Title: Cation-exchange-extracted dissolved polar metabolites in Lake Washington surface water

Water from 1 m depth in Lake Washington, a freshwater lake, was filtered through 0.2 µm filters, and the filtrate was acidified and passed over a strong cation-exchange resin. This retains positively charged and zwitterionic small molecules such as amino acids, nucleobases and quaternary amines, and it removes most inorganic salts. The ammonia eluate was analysed by hydrophilic interaction (HILIC) LC-MS in positive mode.

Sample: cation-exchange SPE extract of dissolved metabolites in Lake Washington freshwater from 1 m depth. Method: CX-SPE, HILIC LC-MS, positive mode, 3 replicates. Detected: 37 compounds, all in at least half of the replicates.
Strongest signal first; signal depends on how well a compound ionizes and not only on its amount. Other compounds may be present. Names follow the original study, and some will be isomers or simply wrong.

- Hypoxanthine
- Proline
- Adenine
- Serine
- Histidine
- Homarine
- Isoleucine
- Trigonelline
- Adenosine
- Creatine
- Carnitine
- Ornithine
- Leucine
- Alanine
- Guanine
- Glutamic acid
- Cytosine
- 4-Hydroxyisoleucine
- Glycine
- Glutamine
- beta-Alanine
- Citrulline
- Aspartic acid
- Tyrosine
- Betonicine
- Asparagine
- Methionine sulfoxide
- Turicine
- 5-Methylcytosine
- 6-Methyladenine
- Cytidine
- Chitobiose
- Choline
- Glucosamine
- N6-Acetyllysine
- Acetylcholine
- CAR 3:0

The list is made up mostly of amino acids, nucleobases and nucleosides such as hypoxanthine, adenine and adenosine.